Ptgir – Prostacyclin receptor, Mus musculus [P43252]

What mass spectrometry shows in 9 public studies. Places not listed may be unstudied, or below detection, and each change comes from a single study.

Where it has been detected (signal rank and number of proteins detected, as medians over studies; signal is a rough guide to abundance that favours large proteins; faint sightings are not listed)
- T-cell blasts [no. 1600 of 4100 (1 study)]
- subcutaneous adipose tissue [no. 2600 of 8700 (1 study)]
- IMG microglial cells [no. 4000 of 7700 (2 studies, 3500 to 4500)]
- BV-2 cells [no. 5300 of 8100 (1 study)]

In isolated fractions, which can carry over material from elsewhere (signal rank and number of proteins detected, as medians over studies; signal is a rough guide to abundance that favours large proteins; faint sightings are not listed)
- T-cell blasts, exosomes [no. 1000 of 3500 (1 study)]

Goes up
- membrane fraction of bone marrow cells from INR leukemic mice co-cultured with bone marrow endothelial cells; Compound 27 Elovl1 inhibitor (7 days) vs vehicle: 1.8× (n=3)
- primary CD4+ T cells from mice transduced with an empty vector; CD3/CD28 activation for 48 h vs non-stimulated, empty vector: 1.6× (n=4)
- immortalized adult-derived mouse microglial (IMG) cells; LPS (24 h) vs untreated, in wild type cells: 2.2× (n=3)
- immortalized adult-derived mouse microglial (IMG) cells; LPS (24 h) vs untreated, in Kdm5b knockout cells: 2× (n=3)
- cultured primary mouse mast cells; IgE and IL-4 vs untreated: 1.7× (n=4)
- cultured primary mouse mast cells; IL-4 and IL-33 vs untreated: 2.8× (n=4)
- cultured primary mouse mast cells; IgE, IL-4 and IL-33 vs untreated: 3× (n=4)

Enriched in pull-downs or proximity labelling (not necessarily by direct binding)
- streptavidin pull-downs from L3-L5 dorsal root ganglia of adult mice fed biotin water; Advillin-Cre TurboID vs Cre-negative control, both given biotin water: quantified only in TurboID neurons (n=8)

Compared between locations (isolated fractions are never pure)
- Mus musculus T-cell blasts; exosomes vs parental cell lysate: 3× higher (n=3)